# A0A3Q3A5U5 – Mitochondrial ribosomal protein S24, Gallus gallus

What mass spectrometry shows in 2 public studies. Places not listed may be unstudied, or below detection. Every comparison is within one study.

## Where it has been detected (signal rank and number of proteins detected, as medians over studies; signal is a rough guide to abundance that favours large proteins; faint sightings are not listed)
chondrogenic micromass culture [rank 1800 of 5900 (1 study)]

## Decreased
day 15 vs day 1 of chondrogenic culture — chondrogenic micromass cultures from chicken embryonic limb bud chondroprogenitor cells — 1.7-fold (n=3)

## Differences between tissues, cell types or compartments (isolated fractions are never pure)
migrasomes (trypsin) vs cell body — Gallus gallus embryo cells — 1.6-fold higher (n=2)